**Meltrin, isoform D (Meltrin), Drosophila melanogaster**

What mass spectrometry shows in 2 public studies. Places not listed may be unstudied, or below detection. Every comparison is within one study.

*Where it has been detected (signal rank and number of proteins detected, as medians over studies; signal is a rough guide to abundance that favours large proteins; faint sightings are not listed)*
  S2R+ cells [#1900 of 4200 (1 study)]
  prepupa [#4300 of 6900 (1 study)]

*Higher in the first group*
  Virilizer knockdown vs lacZ control knockdown, in Drosophila S2R+ cells: 1.6× (n=4)